## ASPM, Abnormal spindle-like microcephaly-associated protein in Homo sapiens (entries 1 to 157 of 315)

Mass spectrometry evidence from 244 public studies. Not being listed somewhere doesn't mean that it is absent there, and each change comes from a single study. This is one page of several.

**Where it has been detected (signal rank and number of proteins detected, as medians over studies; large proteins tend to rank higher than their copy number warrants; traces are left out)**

  fibroblasts | rank 350 of 4700 (3 studies, 250 to 4300)
  D283 Med cells | rank 730 of 9600 (1 study)
  pancreatic cancer cells | rank 990 of 6300 (1 study)
  BJ-5ta cells | rank 1000 of 6400 (1 study)
  143B cells | rank 1000 of 4500 (1 study)
  COR-L24 cells | rank 1500 of 8500 (1 study)
  heart left ventricle | rank 1100 of 4000 (2 studies, 390 to 1900)
  MO3.13 cells | rank 760 of 1700 (1 study)
  LM2 cells | rank 1600 of 7400 (1 study)
  hippocampus | rank 1300 of 4100 (1 study)
  skeletal muscle | rank 1600 of 4700 (3 studies, 580 to 2600)
  HUVEC-CS cells | rank 1900 of 5900 (1 study)
  NALM-6 cells | rank 2200 of 8100 (1 study)
  ERα-CALUX cells | rank 1800 of 4700 (1 study)
  SK-N-BE(2) cells (Homo sapiens with Human alphaherpesvirus 3) | rank 2000 of 5600 (1 study)
  lung tumor | rank 2300 of 6800 (2 studies, 1200 to 3400)
  HK-2 cells | rank 1900 of 4600 (2 studies, 960 to 2900)
  dental pulp stem cells | rank 1900 of 4400 (1 study)
  hCMEC/D3 cells | rank 2200 of 5500 (2 studies, 260 to 4100)
  TIG-3 cells | rank 2400 of 6700 (1 study)
  HepaRG cells | rank 1400 of 2200 (2 studies, 1100 to 1700)
  blood neutrophils | rank 2100 of 4400 (2 studies, 1900 to 2300)
  1321N1 cells | rank 3300 of 11000 (1 study)
  HL-60 cells | rank 2600 of 5900 (1 study)
  MDA-MB-468 cells | rank 3500 of 11000 (1 study)
  OCI-Ly1 cells | rank 3100 of 7900 (1 study)
  cerebral organoids | rank 2200 of 4100 (2 studies, 1000 to 3400)
  A673 cells | rank 2800 of 6300 (1 study)
  T-ALL cells | rank 3100 of 7500 (1 study)
  SK-N-BE(2) cells | rank 2700 of 5600 (1 study)
  NCI-H660 cells | rank 3600 of 9500 (1 study)
  mesenchymal stem cells | rank 3100 of 6900 (2 studies, 1300 to 5000)
  induced pluripotent stem cells | rank 3300 of 7800 (9 studies, middle half 2800 to 4100)
  Ewing sarcoma cells | rank 3200 of 7300 (1 study)
  MelJuSo cells | rank 3100 of 6700 (1 study)
  KBM-7 cells | rank 3400 of 7500 (1 study)
  foreskin fibroblasts | rank 3700 of 9000 (1 study)
  AC16 cells | rank 3100 of 6500 (2 studies, 1800 to 4500)
  K562 cells | rank 3300 of 7300 (13 studies, middle half 2000 to 4900)
  embryoid bodies | rank 3300 of 7200 (1 study)
  skeletal muscle fibers | rank 2200 of 3200 (1 study)
  embryonic stem cells | rank 3700 of 9000 (3 studies, 3600 to 4400)
  DKFZ-BT40 cells | rank 3000 of 5600 (1 study)
  K029A cells | rank 3200 of 6300 (1 study)
  BLM cells | rank 3600 of 7700 (1 study)
  cultured cancer cells | rank 3700 of 8300 (1 study)
  cerebellum | rank 2600 of 3900 (1 study)
  A375 cells | rank 3300 of 6200 (5 studies, 2600 to 4300)
  iPSC-derived cardiomyocytes | rank 4400 of 11000 (1 study)
  NB1 cells | rank 3800 of 8300 (2 studies, 3300 to 4400)
  DKFZ-BT66 cells | rank 3200 of 5700 (1 study)
  NCI-H929 cells | rank 3900 of 8500 (1 study)
  melanoma cells | rank 3700 of 7400 (1 study)
  SNU-C5 cells (Homo sapiens with Escherichia coli) | rank 4100 of 9100 (1 study)
  cancer cell lines | rank 3600 of 6900 (2 studies, 2600 to 4600)
  HT-1080 cells | rank 4000 of 8500 (2 studies, 3900 to 4100)
  cancer-associated fibroblasts | rank 3500 of 6400 (1 study)
  Flp-In T-REx 293 cells | rank 4000 of 8300 (1 study)
  HEK293 cells | rank 3900 of 8200 (9 studies, middle half 3400 to 4400)
  MD55A3 cells | rank 3900 of 7700 (1 study)
  OV231 cells | rank 3800 of 7200 (1 study)
  colorectal tumor | rank 4500 of 10000 (1 study)
  OVCAR-8 cells | rank 3700 of 6600 (1 study)
  MOLT-4 cells | rank 3500 of 6100 (1 study)
  JJN-3 cells | rank 4200 of 8400 (1 study)
  SNU-C5 cells | rank 4100 of 8000 (1 study)
  OV81.2 cells | rank 3900 of 7200 (1 study)
  H441 cells | rank 4000 of 7600 (1 study)
  Ramos cells | rank 3800 of 6700 (2 studies, 3700 to 3900)
  HFFF-TERT fibroblasts (Homo sapiens with Vaccinia virus) | rank 3900 of 6900 (2 studies, 3800 to 3900)
  U2OS cells | rank 4300 of 8300 (4 studies, 2700 to 6100)
  SU.86.86 cells | rank 4100 of 7900 (1 study)
  KYSE-270 cells | rank 4300 of 8300 (1 study)
  SH-SY5Y cells | rank 4300 of 8400 (9 studies, middle half 3200 to 4600)
  HEK293T cells (Homo sapiens with Severe acute respiratory syndrome coronavirus 2) | rank 3400 of 5200 (1 study)
  H1299 cells | rank 4100 of 7500 (2 studies, 3800 to 4500)
  prostate cancer cells | rank 4700 of 9600 (1 study)
  BT-474 cells | rank 4300 of 8000 (2 studies, 4000 to 4600)
  A549 cells (Homo sapiens with Simian adenovirus Y25 with Severe acute respiratory syndrome coronavirus 2) | rank 3800 of 6400 (1 study)
  HAP1 cells | rank 4200 of 7600 (5 studies, 1600 to 5600)
  THP-1 cells | rank 4100 of 7100 (1 study)
  SNU-423 cells | rank 3900 of 6600 (1 study)
  Hs 578T cells | rank 3700 of 5800 (1 study)
  substantia nigra | rank 3500 of 5200 (1 study)
  SK-MEL-147 cells | rank 4400 of 8000 (1 study)
  UT-7 cells | rank 3800 of 5900 (1 study)
  SEM cells | rank 4400 of 8100 (1 study)
  Caco-2 cells | rank 4100 of 6800 (3 studies, 1300 to 4900)
  MDA-MB-231 cells | rank 4200 of 7100 (6 studies, 2500 to 5600)
  Hep3B2.1-7 cells | rank 4000 of 6600 (1 study)
  1BR3-hTERT cells | rank 4200 of 7400 (1 study)
  CD4+ T cells | rank 4300 of 7700 (1 study)
  glioma stem cells | rank 4600 of 8500 (2 studies, 2400 to 6800)
  Huh7 cells | rank 4600 of 8700 (4 studies, 4100 to 6000)
  NCI-H2030 cells | rank 4400 of 7900 (1 study)
  SW1990 cells | rank 4200 of 7000 (1 study)
  MFM223 and MDA-MB-231 cells | rank 4100 of 6900 (1 study)
  low-grade serous ovarian carcinoma cell lines | rank 3700 of 5500 (1 study)
  fibroblasts (Homo sapiens with Murine respirovirus) | rank 4300 of 7300 (1 study)
  hTERT RPE-1 cells | rank 4300 of 7100 (1 study)
  HEK293T cells | rank 4400 of 7600 (13 studies, middle half 3400 to 4600)
  Mast97 cells | rank 4800 of 8700 (1 study)
  T-REx-293 cells | rank 4800 of 8900 (1 study)
  MCF7 and T47D cells | rank 4400 of 7400 (1 study)
  brain microvascular endothelial cells | rank 4100 of 6300 (2 studies, 3300 to 4900)
  HCCLM3 cells | rank 4000 of 5800 (1 study)
  SK-MEL-28 cells | rank 5400 of 11000 (1 study)
  Huh7 cells (Homo sapiens with Severe acute respiratory syndrome coronavirus 2) | rank 4600 of 7600 (1 study)
  MAST109 cells | rank 4900 of 8700 (1 study)
  glioblastoma cells | rank 4900 of 8700 (2 studies, 3100 to 6700)
  KCNR cells | rank 4900 of 8700 (1 study)
  HepG2 cells | rank 4700 of 7900 (2 studies, 4700 to 4800)
  SK-MEL-2 cells | rank 4800 of 8000 (1 study)
  ARPE-19 cells | rank 5000 of 8300 (1 study)
  OVCAR-3 cells | rank 5100 of 8700 (2 studies, 5000 to 5200)
  cultured breast cell line | rank 4600 of 6900 (1 study)
  LPS141 cells | rank 5100 of 8200 (1 study)
  Flp-In 293 cells | rank 4900 of 7700 (1 study)
  A549 cells | rank 5000 of 8000 (7 studies, 2100 to 6100)
  LS180 cells | rank 5900 of 11000 (1 study)
  OPM-2 cells | rank 5100 of 8100 (1 study)
  Caco-2 cells (Homo sapiens with Severe acute respiratory syndrome coronavirus 2) | rank 4900 of 7400 (1 study)
  MEG-01 cells | rank 4900 of 7400 (1 study)
  LP-1 cells | rank 5200 of 8100 (1 study)
  293T cells | rank 5100 of 7600 (1 study)
  MEL202 R625G-DEG cells | rank 5200 of 7900 (1 study)
  trophectoderm-like cells | rank 5400 of 8600 (1 study)
  293T cells (Homo sapiens with Severe acute respiratory syndrome coronavirus 2) | rank 5100 of 7600 (1 study)
  NCI-H1975 cells | rank 5300 of 7900 (1 study)
  HMC3 cells | rank 5300 of 8200 (1 study)
  lung endothelial cells | rank 5500 of 8500 (1 study)
  liver endothelial cells | rank 5400 of 8400 (1 study)
  blood outgrowth endothelial cells | rank 5400 of 8300 (1 study)
  kidney endothelial cells | rank 5500 of 8500 (1 study)
  lymphoma cell lines | rank 5700 of 9100 (1 study)
  Jurkat cells | rank 5400 of 8100 (4 studies, 2500 to 5700)
  cardiac endothelial cells | rank 5600 of 8400 (1 study)
  HaCaT cells | rank 5500 of 8100 (2 studies, 4300 to 6700)
  HT-29 cells | rank 5700 of 8300 (2 studies, 4600 to 6700)
  brain endothelial cells | rank 5800 of 8500 (1 study)
  aortic endothelial cells | rank 5900 of 8600 (1 study)

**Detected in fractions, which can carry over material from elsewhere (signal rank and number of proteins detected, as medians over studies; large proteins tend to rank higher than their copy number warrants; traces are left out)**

  MRC-5 cells, membranes | rank 130 of 870 (1 study)
  Huh7 cells, nucleus | rank 460 of 4200 (1 study)
  H1299 cells, nuclear inclusions | rank 680 of 3300 (1 study)
  U2OS cells, chromatin | rank 750 of 3100 (1 study)
  HEK293T cells, REEP5-positive ER membrane vesicles | rank 1100 of 3700 (1 study)
  fibroblasts, organelles (Homo sapiens with Murine respirovirus) | rank 1500 of 6700 (1 study)
  fibroblasts, organelles | rank 1500 of 6700 (1 study)
  fibroblasts, cytosol (Homo sapiens with Murine respirovirus) | rank 1500 of 5900 (1 study)
  fibroblasts, cytosol | rank 1600 of 6100 (1 study)
  HEK293T cells, microsomes | rank 1700 of 6400 (1 study)
  fibroblasts, nucleus (Homo sapiens with Murine respirovirus) | rank 2000 of 6600 (1 study)

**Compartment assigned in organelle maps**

  Golgi apparatus, including endosome and lysosome (UniProt gives cytoplasm and cytoskeleton) | HCC827 cells, MCF7 cells, NCI-H322 cells
  ribosome | CFBE41o- cells

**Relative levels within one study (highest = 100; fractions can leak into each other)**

  thyroid cancer cells 100, central nervous system cancer cell lines 56, haematopoietic and lymphoid cancer cell lines 54, esophagus cancer cell lines 49, down to pleura cancer cell lines 25
  HCC1599 cells 100, HCC1937 cells 63, MDA-MB-231 cells 62, BT-549 cells 62, down to SUM185PE cells 39
  induced pluripotent stem cells 100, embryoid bodies 79, foreskin fibroblasts 30